**Ralb – Ras-related protein Ral-B in Mus musculus (entries 1 to 181 of 362)**

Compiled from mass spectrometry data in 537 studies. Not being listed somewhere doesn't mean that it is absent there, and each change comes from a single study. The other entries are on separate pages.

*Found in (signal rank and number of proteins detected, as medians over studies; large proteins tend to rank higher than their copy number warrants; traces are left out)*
- pancreatic cancer organoids — #360 of 5100 (1 study)
- gonadal white adipocytes — #480 of 7600 (1 study)
- liver-recruited macrophages — #420 of 4600 (1 study)
- stomach — #580 of 7700 (3 studies, 570 to 3800)
- cultured microglia — #590 of 7000 (1 study)
- IMG microglial cells — #620 of 7700 (2 studies, 430 to 820)
- intestinal epithelial cells — #690 of 7300 (1 study)
- splenic red pulp macrophages — #650 of 6400 (1 study)
- skeletal muscle endothelial cells — #250 of 810 (1 study)
- peritoneal macrophages — #730 of 6800 (1 study)
- liver endothelial cells — #600 of 4100 (1 study)
- intestine — #840 of 7600 (3 studies, 830 to 950)
- cortical thymic epithelial cells — #530 of 2900 (1 study)
- blood myeloid cells — #800 of 6000 (1 study)
- small cell lung cancer cells — #790 of 5700 (1 study)
- spinal cord macrophages — #960 of 8400 (1 study)
- lung endothelial cells — #320 of 900 (1 study)
- J774A.1 cells — #840 of 5900 (1 study)
- C2C12 cells — #860 of 6100 (2 studies, 610 to 1100)
- tendon — #660 of 3600 (1 study)
- thoracic aorta — #990 of 7900 (1 study)
- lung — #810 of 5000 (21 studies, middle half 490 to 1400)
- microglia — #890 of 6000 (9 studies, middle half 720 to 1300)
- glomerular endothelial cells — #770 of 4000 (1 study)
- cerebral microvessels — #590 of 2300 (1 study)
- superior mesenteric artery — #600 of 2400 (1 study)
- cardiac outflow tract — #980 of 6200 (1 study)
- cancer-associated fibroblasts — #930 of 5500 (1 study)
- gastric epithelial cells — #840 of 4400 (1 study)
- kidney glomerulus — #1200 of 8800 (1 study)
- nucleus accumbens — #940 of 5400 (1 study)
- Hoxb8-derived neutrophils — #800 of 3900 (1 study)
- renal proximal tubule cells — #590 of 2000 (1 study)
- adipose tissue — #1100 of 6500 (1 study)
- bone marrow inflammatory monocytes — #1100 of 6700 (1 study)
- mast cells — #1100 of 6600 (1 study)
- heart endothelial cells — #400 of 820 (1 study)
- mesangial cells — #860 of 3500 (1 study)
- tenocytes — #1200 of 6200 (1 study)
- testis — #1100 of 5500 (8 studies, middle half 1000 to 1300)
- pancreatic cancer cells — #1300 of 7100 (1 study)
- pancreatic epithelial cells — #1100 of 5400 (1 study)
- left atrium — #1100 of 5300 (2 studies, 680 to 1500)
- Hepa 1-6 cells — #1200 of 6100 (2 studies)
- Renca cells — #480 of 920 (1 study)
- lung fibroblasts — #1300 of 7100 (1 study)
- bone marrow-derived dendritic cells — #850 of 2900 (2 studies, 830 to 880)
- BV-2 cells — #1300 of 6100 (4 studies, 840 to 1500)
- urine — #720 of 2000 (1 study)
- kidney — #1200 of 5100 (27 studies, middle half 1000 to 1500)
- Paneth cells (Mus musculus with Salmonella enterica) — #1100 of 4600 (1 study)
- hematopoietic progenitor cells — #1300 of 6600 (1 study)
- Hoxb8-derived macrophages — #1200 of 5100 (2 studies, 1000 to 1300)
- bone marrow-derived dendritic cells (Mus musculus with Murine coronavirus) — #830 of 2600 (1 study)
- brain endothelial cells — #1000 of 3700 (6 studies, 160 to 1500)
- epididymal white adipose tissue — #1100 of 4800 (5 studies, 570 to 1900)
- somites — #1400 of 7500 (1 study)
- right atrium — #1200 of 5500 (2 studies, 860 to 1600)
- cultured hippocampal neurons — #1100 of 4400 (1 study)
- liver sinusoidal endothelial cells — #1300 of 6500 (1 study)
- thymus — #1500 of 7800 (3 studies, 870 to 2500)
- anterior presomitic mesoderm — #1500 of 7500 (1 study)
- Paneth cells — #1200 of 4600 (1 study)
- aorta — #1000 of 3600 (5 studies, 780 to 2400)
- preosteoclasts — #1300 of 5600 (1 study)
- hepatoma cells — #1600 of 8600 (1 study)
- kidney tubules — #1400 of 6100 (2 studies, 1300 to 1400)
- abscess interface (Mus musculus with Staphylococcus aureus) — #820 of 2200 (1 study)
- pericytes — #1200 of 5000 (1 study)
- granulosa cells — #1000 of 3200 (1 study)
- lung tumor — #1300 of 5000 (2 studies, 1000 to 1500)
- bone marrow monocytes — #1200 of 4100 (1 study)
- synovial fluid cells — #1000 of 3100 (1 study)
- RAW264.7 cells — #1300 of 4900 (5 studies, 670 to 2200)
- distal colon — #1400 of 6000 (1 study)
- BMA3.1A7 cells — #1400 of 5500 (1 study)
- primary neurons — #1800 of 9200 (1 study)
- reprogrammed hepatocytes — #1200 of 3800 (1 study)
- GT1-7 cells — #1200 of 3700 (1 study)
- visceral adipose tissue — #1500 of 6300 (2 studies, 1400 to 1700)
- osteoclasts — #1100 of 3400 (1 study)
- subcutaneous adipose tissue — #1500 of 6200 (2 studies, 1400 to 1700)
- posterior presomitic mesoderm — #1700 of 7400 (1 study)
- LM3 cells — #1500 of 5800 (1 study)
- proximal colon — #1500 of 5900 (1 study)
- Neuro-2a cells — #1600 of 6900 (3 studies, 1000 to 3200)
- calvarial osteoblasts — #1400 of 4800 (1 study)
- kidney abscess (Mus musculus with Staphylococcus aureus) — #910 of 2100 (1 study)
- intestinal organoids — #1500 of 5300 (2 studies, 1200 to 1700)
- ovary — #1700 of 6900 (2 studies, 1400 to 2000)
- inhibitory forebrain neurons — #1200 of 3800 (1 study)
- jejunum — #1800 of 7600 (2 studies, 1100 to 2500)
- oocytes — #1100 of 2800 (2 studies, 850 to 1300)
- alveolar macrophages — #1300 of 4000 (1 study)
- muscle-tendon junction — #1200 of 3400 (1 study)
- embryonic fibroblasts — #1600 of 6400 (22 studies, middle half 1200 to 2600)
- colon epithelium (Mus musculus with Citrobacter rodentium) — #1600 of 6300 (1 study)
- left ventricle — #1400 of 4700 (6 studies, 810 to 2000)
- striatum — #1700 of 7200 (4 studies, 940 to 4300)
- dorsal root ganglion macrophages — #890 of 1900 (1 study)
- brown adipose tissue — #1400 of 4600 (9 studies, middle half 1100 to 1500)
- colonic mucus — #810 of 1500 (1 study)
- ileum — #1600 of 6100 (1 study)
- right ventricle — #1400 of 4800 (4 studies, 830 to 1700)
- 3T3-L1 adipocytes — #1200 of 3000 (1 study)
- cornea — #710 of 1100 (1 study)
- bone marrow neutrophils — #1400 of 4000 (3 studies, 580 to 1800)
- aortic root — #1100 of 2400 (1 study)
- RAW264.7 cells (Mus musculus with Streptococcus suis) — #1100 of 2800 (1 study)
- bone marrow-derived macrophages — #1400 of 4300 (12 studies, middle half 1200 to 1900)
- immortalized macrophages — #1300 of 3400 (2 studies)
- heart — #1500 of 4600 (20 studies, middle half 1000 to 2000)
- colon — #1300 of 3400 (11 studies, middle half 1100 to 1800)
- colon absorptive progenitor cells — #910 of 1600 (1 study)
- macrophages — #1700 of 5500 (2 studies, 1400 to 1900)
- femur — #1400 of 3700 (2 studies, 570 to 2200)
- cardiac endothelial cells — #1000 of 2100 (1 study)
- sciatic nerve — #1700 of 5500 (6 studies, 1400 to 2400)
- lymph node fibroblastic reticular cells — #1200 of 2800 (1 study)
- colon enterocytes — #900 of 1500 (1 study)
- sperm — #1500 of 4200 (3 studies, 1500 to 2200)
- KP-1 cells — #1400 of 3600 (1 study)
- gastruloids — #1700 of 5000 (1 study)
- AML12 cells — #1500 of 4100 (3 studies, 1100 to 1800)
- heart infarct border zone — #1300 of 2900 (1 study)
- kidney (Mus musculus with Mouse kidney parvovirus) — #1100 of 2100 (1 study)
- pluripotent stem cells — #2000 of 7000 (1 study)
- aortic arch — #1100 of 1900 (2 studies, 1000 to 1100)
- monocytic MDSCs — #1000 of 1900 (1 study)
- cerebellum — #1900 of 6300 (6 studies, 940 to 3400)
- kidney cortex — #1000 of 1700 (2 studies, 880 to 1100)
- colon epithelial cells — #1700 of 4700 (5 studies, 570 to 2500)
- immortalized bone marrow-derived macrophages — #1600 of 4400 (5 studies, 1100 to 2400)
- lung neutrophils — #1600 of 4000 (2 studies, 1500 to 1600)
- cortical cultures (Mus musculus with Human alphaherpesvirus 1) — #1600 of 4100 (1 study)
- skeletal muscle fibers — #1100 of 1800 (1 study)
- MutuDC cells — #2000 of 6400 (1 study)
- hypothalamus — #2000 of 6300 (5 studies, 1500 to 2300)
- dorsal root ganglion — #2200 of 7900 (3 studies, 2100 to 3400)
- spinal cord stem cell cultures — #1800 of 4900 (1 study)
- prefrontal cortex — #1900 of 5600 (2 studies, 770 to 3100)
- kidney medullary cells — #1700 of 4200 (1 study)
- lung adenocarcinoma cells — #1900 of 5500 (1 study)
- back skin — #1600 of 3600 (1 study)
- cortical cultures — #1700 of 4200 (1 study)
- hippocampal neurons — #2200 of 7300 (2 studies, 2100 to 2400)
- forepaw — #1600 of 3500 (1 study)
- Ba/F3 cells — #1900 of 5300 (2 studies)
- mIMCD-3 cells — #1900 of 5100 (2 studies, 1100 to 2700)
- KPK cells — #1600 of 3700 (1 study)
- embryo — #2000 of 5700 (1 study)
- primary myoblasts — #1700 of 4100 (1 study)
- pancreas — #2300 of 7400 (2 studies, 2200 to 2500)
- MEF cells — #1900 of 5100 (1 study)
- NIH-3T3 cells — #1900 of 4900 (7 studies, 1100 to 4000)
- forearm bone — #2200 of 6400 (1 study)
- spleen — #2200 of 6600 (11 studies, middle half 1500 to 2900)
- C2C12 myotubes — #1900 of 4700 (2 studies, 1400 to 2400)
- hepatocytes — #2300 of 7100 (2 studies, 1700 to 2900)
- prostate — #1500 of 3100 (2 studies, 1100 to 2000)
- leukemia stem cells — #2200 of 6100 (2 studies, 1200 to 3100)
- spermatocytes — #2300 of 7000 (1 study)
- bEnd.3 cells — #2000 of 5300 (2 studies, 1900 to 2200)
- γδT17 cells — #2200 of 6100 (1 study)
- paw skin — #2300 of 6900 (2 studies, 1900 to 2800)
- small intestine — #2200 of 6000 (2 studies, 1800 to 2600)
- pancreatic islets — #2400 of 7200 (4 studies, 1500 to 3800)
- Pfa1 embryonic fibroblasts — #1200 of 1900 (1 study)
- CGR8 cells — #2200 of 6000 (1 study)
- bone marrow-derived macrophages (Mus musculus with Mycobacterium avium) — #1300 of 2100 (1 study)
- cardiomyocytes — #2200 of 5800 (2 studies, 1300 to 3100)
- neural stem cells — #1900 of 4000 (3 studies, 1400 to 2200)
- soleus muscle — #2000 of 4600 (4 studies, 1400 to 3000)
- glomeruli — #2900 of 9700 (1 study)
- small intestine epithelium — #2100 of 4900 (1 study)
- lung tumor-derived cells — #1400 of 2000 (1 study)
- pulmonary artery smooth muscle cells — #1400 of 2200 (1 study)
- pelvis — #2400 of 6100 (1 study)
- cecum — #2000 of 4200 (1 study)
- cerebral cortex — #2500 of 6700 (6 studies, 450 to 5500)
- mixed forebrain culture — #1800 of 3300 (1 study)